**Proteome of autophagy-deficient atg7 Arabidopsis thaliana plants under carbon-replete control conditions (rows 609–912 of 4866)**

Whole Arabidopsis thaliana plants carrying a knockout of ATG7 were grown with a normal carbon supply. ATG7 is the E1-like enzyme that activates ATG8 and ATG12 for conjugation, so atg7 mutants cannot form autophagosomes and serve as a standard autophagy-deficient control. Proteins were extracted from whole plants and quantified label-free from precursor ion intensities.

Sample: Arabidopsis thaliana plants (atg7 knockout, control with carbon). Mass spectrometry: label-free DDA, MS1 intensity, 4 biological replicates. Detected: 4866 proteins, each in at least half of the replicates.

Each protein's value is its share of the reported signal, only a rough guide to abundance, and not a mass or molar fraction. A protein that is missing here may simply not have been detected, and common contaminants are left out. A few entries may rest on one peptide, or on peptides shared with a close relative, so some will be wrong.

rank,gene,protein_name,abundance (ppm)
609,At1g03680,"Thioredoxin M1, chloroplastic",300
610,At5g43830,DUF3700 domain-containing protein,300
611,OST48,Dolichyl-diphosphooligosaccharide--protein glycosyltransferase 48 kDa subunit,300
612,EIF(ISO)4G1,Eukaryotic translation initiation factor isoform 4G-1,300
613,TSN1,Ribonuclease TUDOR 1,300
614,At5g47330,Uncharacterized protein,300
615,PER32,Peroxidase 32,300
616,RPL19A,Large ribosomal subunit protein eL19x,290
617,PBB2,Proteasome subunit beta type-7-B,290
618,At4g16260,"Probable glucan endo-1,3-beta-glucosidase At4g16260",290
619,RANBP1A,Ran-binding protein 1 homolog a,290
620,rps7-A,Small ribosomal subunit protein uS7cz/uS7cy,290
621,GDH3,"Glycine cleavage system H protein 3, mitochondrial",290
622,At4g13780,"Methionine--tRNA ligase, cytoplasmic",290
623,RPN12A,26S proteasome non-ATPase regulatory subunit 8 homolog A,290
624,RPP3B,Large ribosomal subunit protein P3y,290
625,BFRUCT3,"Acid beta-fructofuranosidase 3, vacuolar",290
626,PER34,Peroxidase 34,280
627,RPL19C,Large ribosomal subunit protein eL19y,280
628,At2g21620,RESPONSIVE TO DESICCATION 2,280
629,GAL1,Galactokinase,280
630,RPS19C,Small ribosomal subunit protein eS19x,280
631,RPP2A,Large ribosomal subunit protein P2z,280
632,CYP19-3,Peptidyl-prolyl cis-trans isomerase CYP19-3,280
633,JAL22,Jacalin-related lectin 22,280
634,GAPCP1,"Glyceraldehyde-3-phosphate dehydrogenase GAPCP1, chloroplastic",280
635,PAB2,Polyadenylate-binding protein 2,280
636,RPS12A,Small ribosomal subunit protein eS12z,280
637,At1g13930,Nodulin-related protein 2,280
638,At1g12230,transaldolase,280
639,UMK3,UMP-CMP kinase 3,280
640,At2g19940,"Probable N-acetyl-gamma-glutamyl-phosphate reductase, chloroplastic",270
641,CYOP,Probable cytosolic oligopeptidase A,270
642,At1g72550,"Phenylalanine--tRNA ligase beta subunit, cytoplasmic",270
643,ADG2,"Glucose-1-phosphate adenylyltransferase large subunit 1, chloroplastic",270
644,At1g21440,At1g21440,270
645,MSD1,"Superoxide dismutase [Mn] 1, mitochondrial",270
646,RPS17,Small ribosomal subunit protein uS17c,270
647,PBD2,Proteasome subunit beta type-2-B,270
648,LFNR1,"Ferredoxin--NADP reductase, leaf isozyme 1, chloroplastic",270
649,RPL10AB,Large ribosomal subunit protein uL1y,270
650,PMDH1,"Malate dehydrogenase 1, peroxisomal",270
651,CHC2,Clathrin heavy chain 2,270
652,TIF3F1,Eukaryotic translation initiation factor 3 subunit F,270
653,STIC2,"Nucleoid-associated protein At2g24020, chloroplastic",270
654,NUDT3,Nudix hydrolase 3,270
655,At1g70730,"Probable phosphoglucomutase, cytoplasmic 2",270
656,UBP13,Ubiquitin C-terminal hydrolase 13,270
657,RPS10B,Small ribosomal subunit protein eS10y,270
658,RPL10,Large ribosomal subunit protein uL10c,260
659,OXP1,5-oxoprolinase 1,260
660,ACO4,1-aminocyclopropane-1-carboxylate oxidase 4,260
661,ARD3,Acireductone dioxygenase 3,260
662,CRT2,Calreticulin-2,260
663,G6PD2,"Glucose-6-phosphate 1-dehydrogenase 2, chloroplastic",260
664,AOR,"NADPH-dependent alkenal/one oxidoreductase, chloroplastic",260
665,ENODL2,Early nodulin-like protein 2,260
666,VLN2,Villin-2,260
667,CYS1,Cysteine proteinase inhibitor 1,260
668,RABD2B,Ras-related protein RABD2b,260
669,SUFE1,"SufE-like protein 1, chloroplastic/mitochondrial",260
670,ACX3,"Acyl-coenzyme A oxidase 3, peroxisomal",260
671,RRF,"Ribosome-recycling factor, chloroplastic",260
672,ERD14,Dehydrin ERD14,260
673,SSU3,3-isopropylmalate dehydratase small subunit 3,260
674,At1g18070,T10F20.8 protein,260
675,At2g40660,"Nucleic acid-binding, OB-fold-like protein",260
676,EMB1144,"Chorismate synthase, chloroplastic",260
677,DHAR3,"Glutathione S-transferase DHAR3, chloroplastic",260
678,STR1,"Thiosulfate/3-mercaptopyruvate sulfurtransferase 1, mitochondrial",250
679,ALS,"Acetolactate synthase, chloroplastic",250
680,PYRB,"Aspartate carbamoyltransferase, chloroplastic",250
681,TUBB6,Tubulin beta-6 chain,250
682,RAD23D,Ubiquitin receptor RAD23d,250
683,rpl2-A,Large ribosomal subunit protein uL2cz/uL2cy,250
684,DHQS,"3-dehydroquinate synthase, chloroplastic",250
685,At5g05010,Coatomer subunit delta,250
686,LHCB5,"Chlorophyll a-b binding protein CP26, chloroplastic",250
687,RPP1C,Large ribosomal subunit protein P1y,250
688,PHS2,"Alpha-glucan phosphorylase 2, cytosolic",250
689,psaD1,"Photosystem I reaction center subunit II-1, chloroplastic",250
690,RPS20,Small ribosomal subunit protein bS20c,250
691,RPN9A,26S proteasome non-ATPase regulatory subunit 13 homolog A,250
692,CSP41A,"Chloroplast stem-loop binding protein of 41 kDa a, chloroplastic",250
693,At3g15360,"Thioredoxin M4, chloroplastic",250
694,PBG1,Proteasome subunit beta type-4,250
695,GSTZ1,Glutathione S-transferase Z1,250
696,rpl16,Large ribosomal subunit protein uL16c,250
697,UP3,Stress-response A/B barrel domain-containing protein UP3,250
698,RPL24,Large ribosomal subunit protein uL24c,250
699,At2g21870,"Probable ATP synthase 24 kDa subunit, mitochondrial",250
700,At5g19440,NAD-dependent epimerase/dehydratase domain-containing protein,250
701,At3g52300,"ATP synthase subunit d, mitochondrial",250
702,IAR4,"Pyruvate dehydrogenase E1 component subunit alpha-2, mitochondrial",250
703,TUBB5,Tubulin beta-5 chain,250
704,PRS4,Ribose-phosphate pyrophosphokinase 4,240
705,At1g20370,F14O10.3 protein,240
706,At1g01080,RNA-binding (RRM/RBD/RNP motifs) family protein,240
707,At3g08030,Uncharacterized protein At3g08030,240
708,RPL32B,Large ribosomal subunit protein eL32y,240
709,FPS1,"Farnesyl pyrophosphate synthase 1, mitochondrial",240
710,At5g08300,"Succinate--CoA ligase [ADP-forming] subunit alpha-1, mitochondrial",240
711,PER22,Peroxidase 22,240
712,BIG,Auxin transport protein BIG,240
713,AT3G53990.1,Universal stress protein,240
714,At1g16350,Inosine-5'-monophosphate dehydrogenase 2,240
715,RPL22C,Large ribosomal subunit protein eL22y,240
716,At5g10920,"Argininosuccinate lyase, chloroplastic",240
717,THRRS,"Threonine--tRNA ligase, mitochondrial 1",240
718,DTC,Mitochondrial dicarboxylate/tricarboxylate transporter DTC,240
719,ALDH12A1,"Delta-1-pyrroline-5-carboxylate dehydrogenase 12A1, mitochondrial",240
720,FAP1,Fatty-acid-binding protein 1,240
721,RPS11C,Small ribosomal subunit protein uS17x,240
722,AT1G74910.2,KONJAC 1,240
723,AER,NADPH-dependent oxidoreductase 2-alkenal reductase,230
724,rps11,Small ribosomal subunit protein uS11c,230
725,PBE1,Proteasome subunit beta type-5-A,230
726,At1g56190,"Phosphoglycerate kinase 2, chloroplastic",230
727,G6PD6,"Glucose-6-phosphate 1-dehydrogenase 6, cytoplasmic",230
728,RPL30B,Large ribosomal subunit protein eL30y,230
729,UGGT,UDP-glucose:glycoprotein glucosyltransferase,230
730,RPS10,Small ribosomal subunit protein uS10c,230
731,MLP329,MLP-like protein 329,230
732,TIC110,"Protein TIC110, chloroplastic",230
733,TIF3C1,Eukaryotic translation initiation factor 3 subunit C,230
734,PAC1,Proteasome subunit alpha type-4-A,230
735,RPS9,Small ribosomal subunit protein uS9c,230
736,TUBB4,Tubulin beta-4 chain,230
737,AMC4,Metacaspase-4,230
738,ALDH10A9,"Aminoaldehyde dehydrogenase ALDH10A9, peroxisomal",230
739,DOX1,Alpha-dioxygenase 1,230
740,AT5G17710.2,"embryo defective 1241, Chloroplast GrpE 1",230
741,APP1,Aminopeptidase P1,220
742,SDR4,Short-chain dehydrogenase reductase 4,220
743,CBR2,NADH-cytochrome b5 reductase-like protein,220
744,GDI2,Guanosine nucleotide diphosphate dissociation inhibitor 2,220
745,OTC,"Ornithine transcarbamylase, chloroplastic",220
746,RPS16-1,Small ribosomal subunit protein bS16cy,220
747,AT5G41970.1,,220
748,AT5G60160.1,M18 aspartyl aminopeptidase2,220
749,AKR4C8,Aldo-keto reductase family 4 member C8,220
750,PME3,Pectinesterase/pectinesterase inhibitor 3,220
751,At4g27450,HYPOXIA RESPONSE UNKNOWN PROTEIN 54,220
752,HMGS,Hydroxymethylglutaryl-CoA synthase,220
753,At1g27020,2-oxoadipate dioxygenase/decarboxylase,220
754,MUR1,"GDP-mannose 4,6 dehydratase 2",220
755,MSRB2,"Peptide methionine sulfoxide reductase B2, chloroplastic",220
756,rpl20,Large ribosomal subunit protein bL20c,220
757,GPX6,"Probable phospholipid hydroperoxide glutathione peroxidase 6, mitochondrial",220
758,DPE2,4-alpha-glucanotransferase DPE2,220
759,VEP1,"3-oxo-Delta(4,5)-steroid 5-beta-reductase",210
760,At1g63660,GMP synthase [glutamine-hydrolyzing],210
761,FLA8,Fasciclin-like arabinogalactan protein 8,210
762,DXR,"1-deoxy-D-xylulose 5-phosphate reductoisomerase, chloroplastic",210
763,RPN8A,26S proteasome non-ATPase regulatory subunit 7 homolog A,210
764,SAM2,S-adenosylmethionine synthase 2,210
765,ATP1,"Probable pterin-4-alpha-carbinolamine dehydratase, chloroplastic",210
766,ABCE2,ABC transporter E family member 2,210
767,AIG2LB,AIG2-like protein B,210
768,ANN2,Annexin D2,210
769,MLP43,MLP-like protein 43,210
770,At4g19880,Uncharacterized protein At4g19880,210
771,RPN10,26S proteasome non-ATPase regulatory subunit 4 homolog,210
772,RPL21,Large ribosomal subunit protein bL21c,210
773,ACLA-1,ATP-citrate synthase alpha chain protein 1,210
774,rps18,Small ribosomal subunit protein bS18c,210
775,AIG2B,Protein AIG2 B,210
776,NMT3,Phosphoethanolamine N-methyltransferase 3,210
777,CP12-1,"Calvin cycle protein CP12-1, chloroplastic",210
778,TUBB7,Tubulin beta-7 chain,210
779,At1g60420,Probable nucleoredoxin 1,210
780,PAP26,Bifunctional purple acid phosphatase 26,210
781,LACS4,Long chain acyl-CoA synthetase 4,210
782,OASC,"Cysteine synthase, mitochondrial",210
783,At5g13450,"ATP synthase subunit O, mitochondrial",210
784,SBP1,Selenium-binding protein 1,200
785,SAR1A,Small COPII coat GTPase SAR1A,200
786,SDH1-1,"Succinate dehydrogenase [ubiquinone] flavoprotein subunit 1, mitochondrial",200
787,DAPF,"Diaminopimelate epimerase, chloroplastic",200
788,ACC1,Acetyl-CoA carboxylase 1,200
789,CCaP2,Cytosolic calcium-binding protein 2,200
790,RPL36C,Large ribosomal subunit protein eL36x,200
791,At5g15610,Uncharacterized protein At5g15610,200
792,RPS3C,Small ribosomal subunit protein uS3x,200
793,AT3G61540.1,prolyl aminopeptidase 2,200
794,At2g10940,At2g10940/F15K19.1,200
795,At3g58140,"Phenylalanine--tRNA ligase, chloroplastic/mitochondrial",200
796,CNX1,Calnexin homolog 1,200
797,At1g30630,Coatomer subunit epsilon-1,200
798,ARP7,Actin-related protein 7,200
799,At2g36580,Pyruvate kinase,200
800,MDAR3,Monodehydroascorbate reductase 3,200
801,PCNA,Proliferating cellular nuclear antigen 1,200
802,TKL-2,"Transketolase-2, chloroplastic",200
803,SUVH9,Histone-lysine N-methyltransferase family member SUVH9,200
804,PHB3,"Prohibitin-3, mitochondrial",200
805,CLPR3,"ATP-dependent Clp protease proteolytic subunit-related protein 3, chloroplastic",200
806,RIDA,"Reactive Intermediate Deaminase A, chloroplastic",200
807,EMB3004,"Bifunctional 3-dehydroquinate dehydratase/shikimate dehydrogenase, chloroplastic",200
808,At1g76160,SKU5 similar 5,200
809,ACP4,"Acyl carrier protein 4, chloroplastic",200
810,EMB1796,"Pentatricopeptide repeat-containing protein At3g49240, mitochondrial",200
811,HSP90-6,"Heat shock protein 90-6, mitochondrial",200
812,IPMS1,"2-isopropylmalate synthase 1, chloroplastic",200
813,At5g14590,"Isocitrate dehydrogenase [NADP], chloroplastic/mitochondrial",200
814,F3H,"Naringenin,2-oxoglutarate 3-dioxygenase",200
815,RPL28C,Large ribosomal subunit protein eL28y,200
816,DHS2,"Phospho-2-dehydro-3-deoxyheptonate aldolase 2, chloroplastic",200
817,rps19,Small ribosomal subunit protein uS19c,190
818,REC2,Protein REDUCED CHLOROPLAST COVERAGE 2,190
819,GLU2,"Ferredoxin-dependent glutamate synthase 2, chloroplastic",190
820,EMB2360,"Glutathione reductase, chloroplastic",190
821,SSU2,3-isopropylmalate dehydratase small subunit 2,190
822,AT5G25757.1,,190
823,PAL1,Phenylalanine ammonia-lyase 1,190
824,RPE,"Ribulose-5-phosphate-3-epimerase, chloroplastic",190
825,SOX,Sulfite oxidase,190
826,TIM,"Triosephosphate isomerase, chloroplastic",190
827,RPS14B,Small ribosomal subunit protein uS11y,190
828,At3g11400,eukaryotic translation initiation factor 3G1,190
829,UGT74B1,UDP-glycosyltransferase 74B1,190
830,XK2,Xylulose kinase 2,190
831,At2g32520,Alpha/beta-Hydrolases superfamily protein,190
832,JAL9,Jacalin-related lectin 9,190
833,TIF4A-3,Eukaryotic initiation factor 4A-3,190
834,GSTU13,Glutathione S-transferase U13,190
835,RPL27,Large ribosomal subunit protein bL27c,190
836,SAL1,"3'(2'),5'-bisphosphate nucleotidase 1",190
837,PHOS32,Universal stress protein PHOS32,190
838,CXE12,Probable carboxylesterase 12,190
839,At5g44720,(thale cress) hypothetical protein,190
840,ISPH,"4-hydroxy-3-methylbut-2-enyl diphosphate reductase, chloroplastic",190
841,At1g62780,"Dimethylallyl, adenosine tRNA methylthiotransferase",190
842,PP2AA3,Serine/threonine-protein phosphatase 2A 65 kDa regulatory subunit A gamma isoform,190
843,At5g26280,AT5g26280/T19G15_130,190
844,RFS6,Probable galactinol--sucrose galactosyltransferase 6,190
845,PBC1,Proteasome subunit beta type-3-A,180
846,HEME1,"Uroporphyrinogen decarboxylase 1, chloroplastic",180
847,RPS25B,Small ribosomal subunit protein eS25y,180
848,RPL17,Large ribosomal subunit protein bL17c,180
849,VDAC1,Mitochondrial outer membrane protein porin 1,180
850,RPS7B,Small ribosomal subunit protein eS7y,180
851,RPL31,Large ribosomal subunit protein bL31c,180
852,SPS1,Sucrose-phosphate synthase 1,180
853,At1g07750,AT1G07750 protein,180
854,TSA1,"Tryptophan synthase alpha chain, chloroplastic",180
855,At3g08943,ARM repeat superfamily protein,180
856,At4g09520,Uncharacterized protein AT4g09520,180
857,VLN4,Villin-4,180
858,SEC24A,Protein transport protein SEC24 A,180
859,AT1G15140.1,FERREDOXIN-NADP(+) OXIDOREDUCTASE -LIKE,180
860,CAM7,Calmodulin-7,180
861,At2g44050,"6,7-dimethyl-8-ribityllumazine synthase, chloroplastic",180
862,TIF4A-2,Eukaryotic initiation factor 4A-2,180
863,AT5G36210.1,,180
864,AT4G17100.1,,180
865,CLPT2,"ATP-dependent Clp protease ATP-binding subunit CLPT2, chloroplastic",180
866,At3g17020,AT3g17020/K14A17_14,180
867,BTF3,Basic transcription factor 3,180
868,E1-BETA-2,"Pyruvate dehydrogenase E1 component subunit beta-3, chloroplastic",180
869,UBC36,Ubiquitin-conjugating enzyme E2 36,180
870,LAP2,"Leucine aminopeptidase 2, chloroplastic",180
871,KAB1,Probable voltage-gated potassium channel subunit beta,180
872,HOP2,Hsp70-Hsp90 organizing protein 2,180
873,PATL1,Patellin-1,180
874,TPLATE,Protein TPLATE,180
875,At1g68590,Small ribosomal subunit protein cS23z,180
876,AKHSDH2,"Bifunctional aspartokinase/homoserine dehydrogenase 2, chloroplastic",170
877,PP2A4,Serine/threonine-protein phosphatase PP2A-4 catalytic subunit,170
878,MAM3,"Methylthioalkylmalate synthase 3, chloroplastic",170
879,ACR12,ACT domain-containing protein ACR12,170
880,ATPD,"ATP synthase subunit delta, chloroplastic",170
881,TRN1,Transportin-1,170
882,DRP2A,Dynamin-2A,170
883,AKR2B,Ankyrin repeat domain-containing protein 2B,170
884,NAD-ME1,"NAD-dependent malic enzyme 1, mitochondrial",170
885,UPP,"Uracil phosphoribosyltransferase, chloroplastic",170
886,ATPC,"ATP synthase subunit gamma, mitochondrial",170
887,DHAR2,Glutathione S-transferase DHAR2,170
888,UBP6,Ubiquitin carboxyl-terminal hydrolase 6,170
889,At5g48480,Uncharacterized protein At5g48480,170
890,PIP2-1,Aquaporin PIP2-1,170
891,RD21A,Cysteine proteinase RD21A,170
892,RPL24B,Large ribosomal subunit protein eL24y,170
893,GSTF6,Glutathione S-transferase F6,170
894,SKU5,Monocopper oxidase-like protein SKU5,170
895,PME18,Pectinesterase/pectinesterase inhibitor 18,170
896,FLA2,Fasciclin-like arabinogalactan protein 2,170
897,RGP5,Probable UDP-arabinopyranose mutase 5,170
898,HOP1,Hsp70-Hsp90 organizing protein 1,170
899,RH38,DEAD-box ATP-dependent RNA helicase 38,170
900,TIP1-2,Aquaporin TIP1-2,170
901,RPS27D,Small ribosomal subunit protein eS27w,170
902,ALDH5F1,"Succinate-semialdehyde dehydrogenase, mitochondrial",170
903,ACX4,"Acyl-coenzyme A oxidase 4, peroxisomal",170
904,XPO1,Protein EXPORTIN 1A,170
905,At5g38830,"Cysteine--tRNA ligase 2, cytoplasmic",170
906,rps15,Small ribosomal subunit protein uS15c,170
907,RGGB,RGG repeats nuclear RNA binding protein B,170
908,At5g14910,AT5g14910/F2G14_30,170
909,KPNB1,Importin subunit beta-1,170
910,KTI4,Kunitz trypsin inhibitor 4,170
911,RPS6A,Small ribosomal subunit protein eS6z,170
912,PFK5,"ATP-dependent 6-phosphofructokinase 5, chloroplastic",170